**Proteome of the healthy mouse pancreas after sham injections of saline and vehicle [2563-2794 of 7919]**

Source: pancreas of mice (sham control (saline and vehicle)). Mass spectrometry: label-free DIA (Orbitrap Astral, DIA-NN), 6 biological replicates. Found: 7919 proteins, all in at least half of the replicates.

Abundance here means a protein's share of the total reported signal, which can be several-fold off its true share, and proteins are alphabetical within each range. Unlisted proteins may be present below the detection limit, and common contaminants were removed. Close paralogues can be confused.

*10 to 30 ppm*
Symbol	Protein name
Acad10	Acyl-CoA dehydrogenase family member 10
Acat2	Acetyl-CoA acetyltransferase, cytosolic
Acot7	Cytosolic acyl coenzyme A thioester hydrolase
Acsf3	Malonate--CoA ligase ACSF3, mitochondrial
Actl6a	Actin-like protein 6A
Ada	Adenosine deaminase
Adam10	Disintegrin and metalloproteinase domain-containing protein 10
Add1	Alpha-adducin
Adhfe1	Hydroxyacid-oxoacid transhydrogenase, mitochondrial
Adprs	ADP-ribosylhydrolase ARH3
Agk	Acylglycerol kinase, mitochondrial
Akap17a	A-kinase anchoring protein 17A
Aoc3	Amine oxidase [copper-containing] 3
Aprt	Adenine phosphoribosyltransferase
Arfgef2	Brefeldin A-inhibited guanine nucleotide-exchange protein 2
Arhgdib	Rho GDP-dissociation inhibitor 2
Arhgef26	Rho guanine nucleotide exchange factor 26
Arih1	E3 ubiquitin-protein ligase ARIH1
Armcx3	Armadillo repeat-containing X-linked protein 3
Atox1	Copper transport protein ATOX1
Atp2a3	Sarcoplasmic/endoplasmic reticulum calcium ATPase 3
Babam2	BRISC and BRCA1-A complex member 2
Bag6	Large proline-rich protein BAG6
Bdh1	D-beta-hydroxybutyrate dehydrogenase, mitochondrial
Bin2	Bridging integrator 2
Bub3	Mitotic checkpoint protein BUB3
Camk2d	Calcium/calmodulin-dependent protein kinase type II subunit delta
Casp3	Caspase-3
Cbx1	Chromobox protein homolog 1
Ccar2	Cell cycle and apoptosis regulator protein 2
Ccdc93	Coiled-coil domain-containing protein 93
Cd200	OX-2 membrane glycoprotein
Cdc16	Cell division cycle protein 16 homolog
Chac2	Putative glutathione-specific gamma-glutamylcyclotransferase 2
Chmp1a	Charged multivesicular body protein 1a
Ckmt1	Creatine kinase U-type, mitochondrial
Cog3	Conserved oligomeric Golgi complex subunit 3
Cog8	Conserved oligomeric Golgi complex subunit 8
Col4a1	Collagen alpha-1(IV) chain
Coq8a	Atypical kinase COQ8A, mitochondrial
Cpd	Carboxypeptidase D
Cpsf2	Cleavage and polyadenylation specificity factor subunit 2
Cpsf6	Cleavage and polyadenylation specificity factor subunit 6
Ctsa	Lysosomal protective protein
Ctsz	Cathepsin Z
Cul2	Cullin-2
Cuta	Protein CutA
Cwc15	Spliceosome-associated protein CWC15 homolog
Cyb5r1	NADH-cytochrome b5 reductase 1
Cyp4f13	Cytochrome P450 CYP4F13
Dbnl	Drebrin-like protein
Ddr1	Epithelial discoidin domain-containing receptor 1
Dera	Deoxyribose-phosphate aldolase
Dnajc7	DnaJ homolog subfamily C member 7
Dnajc8	DnaJ homolog subfamily C member 8
Dym	Dymeclin
Ebag9	Receptor-binding cancer antigen expressed on SiSo cells
Ece1	Endothelin-converting enzyme 1
Edem1	ER degradation-enhancing alpha-mannosidase-like protein 1
Egfr	Epidermal growth factor receptor
Ehhadh	Peroxisomal bifunctional enzyme
Eno2	Gamma-enolase
Enoph1	Enolase-phosphatase E1
Enpp1	Ectonucleotide pyrophosphatase/phosphodiesterase family member 1
Epb41	Protein 4.1
Epn1	Epsin-1
Eps8	Epidermal growth factor receptor kinase substrate 8
Eps8l2	Epidermal growth factor receptor kinase substrate 8-like protein 2
Erc1	ELKS/Rab6-interacting/CAST family member 1
Esyt2	Extended synaptotagmin-2
Exoc7	Exocyst complex component 7
Exosc4	Exosome complex component RRP41
Fam98c	Family with sequence similarity 98, member C
Fbln5	Fibulin-5
Fdx1	Adrenodoxin, mitochondrial
Fip1l1	Pre-mRNA 3'-end-processing factor FIP1
Fn3krp	Ketosamine-3-kinase
Fubp3	Far upstream element (FUSE) binding protein 3
Gls2	Glutaminase liver isoform, mitochondrial
Golga3	Golgin subfamily A member 3
Gpaa1	GPI-anchor transamidase component GPAA1
Grb2	Growth factor receptor-bound protein 2
Grn	Progranulin
Hdgfl2	Hepatoma-derived growth factor-related protein 2
Hectd1	E3 ubiquitin-protein ligase HECTD1
Hk2	Hexokinase-2
Hmgn5	High mobility group nucleosome-binding domain-containing protein 5
Hnrnpll	Heterogeneous nuclear ribonucleoprotein L-like
Hrg	Histidine-rich glycoprotein
Hspbp1	Hsp70-binding protein 1
Igf2r	Cation-independent mannose-6-phosphate receptor
Irgm1	Immunity-related GTPase family M protein 1
Isg15	Ubiquitin-like protein ISG15
Itpkc	Inositol-trisphosphate 3-kinase C
Jtb	Protein JTB
Kctd12	BTB/POZ domain-containing protein KCTD12
Klc1	Kinesin light chain 1
Klk1b5	Kallikrein 1-related peptidase b5
Kpna4	Importin subunit alpha-3
Larp7	La-related protein 7
Lmf2	Lipase maturation factor 2
Lnpk	Endoplasmic reticulum junction formation protein lunapark
Lpp	Lipoma-preferred partner homolog
Lsg1	Large subunit GTPase 1 homolog
Lss	Lanosterol synthase
Manbal	Protein MANBAL
Map4k4	Mitogen-activated protein kinase kinase kinase kinase 4
Mapk14	Mitogen-activated protein kinase 14
Mavs	Mitochondrial antiviral-signaling protein
Mcu	Calcium uniporter protein, mitochondrial
Mettl13	eEF1A lysine and N-terminal methyltransferase
Mgl2	Macrophage galactose N-acetyl-galactosamine specific lectin 2
Mprip	Myosin phosphatase Rho-interacting protein
Mrpl22	Large ribosomal subunit protein uL22m
Mtnd5	NADH-ubiquinone oxidoreductase chain 5
Mtres1	Mitochondrial transcription rescue factor 1
Myo1b	Unconventional myosin-Ib
Nadk2	NAD kinase 2, mitochondrial
Nagk	N-acetyl-D-glucosamine kinase
Necap2	Adaptin ear-binding coat-associated protein 2
Nifk	MKI67 FHA domain-interacting nucleolar phosphoprotein
Nipsnap1	Protein NipSnap homolog 1
Nol11	Nucleolar protein 11
Nop16	Nucleolar protein 16
Npm3	Nucleoplasmin-3
Nptn	Neuroplastin
Nrbp2	Nuclear receptor-binding protein 2
Nudt16	U8 snoRNA-decapping enzyme
Nufip2	FMR1-interacting protein NUFIP2
Nup93	Nuclear pore complex protein Nup93
Nxf1	Nuclear RNA export factor 1
Obp1a	Odorant-binding protein 1a
Oplah	5-oxoprolinase
Osbpl8	Oxysterol-binding protein-related protein 8
Oxsm	3-oxoacyl-[acyl-carrier-protein] synthase, mitochondrial
Pacsin3	Protein kinase C and casein kinase II substrate protein 3
Papss1	Bifunctional 3'-phosphoadenosine 5'-phosphosulfate synthase 1
Parp12	Protein mono-ADP-ribosyltransferase PARP12
Pawr	PRKC apoptosis WT1 regulator protein
Pcyox1l	Prenylcysteine oxidase 1-like
Pecam1	Platelet endothelial cell adhesion molecule
Pfkp	ATP-dependent 6-phosphofructokinase, platelet type
Pigk	GPI-anchor transamidase
Pih1d1	PIH1 domain-containing protein 1
Pik3r1	Phosphatidylinositol 3-kinase regulatory subunit alpha
Pklr	Pyruvate kinase PKLR
Plaa	Phospholipase A-2-activating protein
Postn	Periostin
Ppcs	Phosphopantothenate--cysteine ligase
Ppm1a	Protein phosphatase 1A
Ppme1	Protein phosphatase methylesterase 1
Ppp1r11	E3 ubiquitin-protein ligase PPP1R11
Ppp3r1	Calcineurin subunit B type 1
Pqbp1	Polyglutamine-binding protein 1
Praf2	PRA1 family protein 2
Prmt5	Protein arginine N-methyltransferase 5
Prodh	Proline dehydrogenase 1, mitochondrial
Prpf31	U4/U6 small nuclear ribonucleoprotein Prp31
Prpf6	Pre-mRNA-processing factor 6
Psmg1	Proteasome assembly chaperone 1
Ptp4a2	Protein tyrosine phosphatase type IVA 2
Rab3b	Ras-related protein Rab-3B
Rabggta	Geranylgeranyl transferase type-2 subunit alpha
Rap1gap2	Rap1 GTPase-activating protein 2
Rap2c	Ras-related protein Rap-2c
Rbks	Ribokinase
Rell1	RELT-like protein 1
Retreg3	Reticulophagy regulator 3
Rhog	Rho-related GTP-binding protein RhoG
Rhot1	Mitochondrial Rho GTPase 1
Rigi	Antiviral innate immune response receptor RIG-I
Rnase4	Ribonuclease 4
Rp2	Protein XRP2
Rpp25l	Ribonuclease P protein subunit p25-like protein
Rps6kb1	Ribosomal protein S6 kinase beta-1
Sart3	Spliceosome associated factor 3, U4/U6 recycling protein
Scamp1	Secretory carrier-associated membrane protein 1
Scamp2	Secretory carrier-associated membrane protein 2
Scamp3	Secretory carrier-associated membrane protein 3
Scrn3	Secernin-3
Seh1l	Nucleoporin SEH1
Septin4	Septin-4
Serpinf2	Alpha-2-antiplasmin
Sh2d4a	SH2 domain-containing protein 4A
Sh3gl1	Endophilin-A2
Sh3glb2	Endophilin-B2
Shmt1	Serine hydroxymethyltransferase, cytosolic
Sirt5	NAD-dependent protein deacylase sirtuin-5, mitochondrial
Slc27a4	Long-chain fatty acid transport protein 4
Slc35a2	UDP-galactose translocator
Slirp	SRA stem-loop-interacting RNA-binding protein, mitochondrial
Smarcd2	SWI/SNF-related matrix-associated actin-dependent regulator of chromatin subfamily D member 2
Smurf2	E3 ubiquitin-protein ligase SMURF2
Snap29	Synaptosomal-associated protein 29
Sostdc1	Sclerostin domain-containing protein 1
Sptb	Spectrin beta chain, erythrocytic
Srpk1	SRSF protein kinase 1
Srrm2	Serine/arginine repetitive matrix protein 2
Stk24	Serine/threonine-protein kinase 24
Stk38	Serine/threonine-protein kinase 38
Strn3	Striatin-3
Stx17	Syntaxin-17
Stxbp2	Syntaxin-binding protein 2
Sumo1	Small ubiquitin-related modifier 1
Surf6	Surfeit locus protein 6
Tacc2	Transforming acidic coiled-coil-containing protein 2
Tango2	Transport and Golgi organization 2 homolog
Tbck	TBC domain-containing protein kinase-like protein
Thumpd1	THUMP domain-containing protein 1
Timm23	Mitochondrial import inner membrane translocase subunit Tim23
Timm29	Mitochondrial import inner membrane translocase subunit Tim29
Tinagl1	Tubulointerstitial nephritis antigen-like
Tmem256	Transmembrane protein 256
Tmem9	Proton-transporting V-type ATPase complex assembly regulator TMEM9
Tns3	Tensin-3
Tom1	Target of Myb1 membrane trafficking protein
Top2b	DNA topoisomerase 2-beta
Tpm4	Tropomyosin alpha-4 chain
Trir	Telomerase RNA component interacting RNase
Trmt2a	tRNA (uracil-5-)-methyltransferase homolog A
Ubqln1	Ubiquilin-1
Upf3b	UPF3 regulator of nonsense transcripts homolog B (yeast)
Usp15	Ubiquitin carboxyl-terminal hydrolase 15
Usp19	Ubiquitin carboxyl-terminal hydrolase 19
Usp33	Ubiquitin carboxyl-terminal hydrolase 33
Usp39	Ubiquitin carboxyl-terminal hydrolase 39
Vps16	Vacuolar protein sorting-associated protein 16 homolog
Wasl	Actin nucleation-promoting factor WASL
Wdr33	pre-mRNA 3' end processing protein WDR33
Yars2	Tyrosine--tRNA ligase, mitochondrial
Yif1b	Protein YIF1B
Yipf3	Protein YIPF3